Title: sacA, Sucrose-6-phosphate hydrolase in Zymomonas mobilis

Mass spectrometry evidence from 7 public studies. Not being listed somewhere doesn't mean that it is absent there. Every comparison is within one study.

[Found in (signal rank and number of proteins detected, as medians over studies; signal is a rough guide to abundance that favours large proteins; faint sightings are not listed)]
  cultured cells	no. 990 of 1500 (7 studies, 740 to 1000)

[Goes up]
  cell pellets of Zymomonas mobilis ZM4 expressing Caulobacter crescentus glycosyl hydrolase GH3; cellobiose-adapted growth vs glucose growth: 3.2x (n=3)
  cell pellets of Zymomonas mobilis ZM4 expressing Caulobacter crescentus glycosyl hydrolase GH3; sucrose-adapted growth vs glucose growth: 2x (n=3)
  extracellular fraction (culture supernatant) of Zymomonas mobilis ZM4 expressing Caulobacter crescentus glycosyl hydrolase GH3; cellobiose-adapted growth vs glucose growth: 2.4x (n=3)
  Zymomonas mobilis ZM4 cells grown in rich medium with glucose; aerobic vs anaerobic growth, rich medium, growth phase: 2.4x (n=3)
  Zymomonas mobilis ZM4 cells grown in rich medium with glucose; aerobic vs anaerobic growth, rich medium, stationary phase: 1.9x (n=3)
  anaerobic minimal-medium cultures of Zymomonas mobilis ZM4 grown on glucose; 6 h vs first sample during ammonium-limited shift to N2 fixation: 3.7x (n=3)
  Zymomonas mobilis ZM4 cultures grown anaerobically; 0.15 M isobutanol vs untreated minimal medium: 1.8x (n=4)

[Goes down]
  Zymomonas mobilis ZM4 cultures grown anaerobically; 50% hydrolysate vs minimal medium: 1.7x (n=3)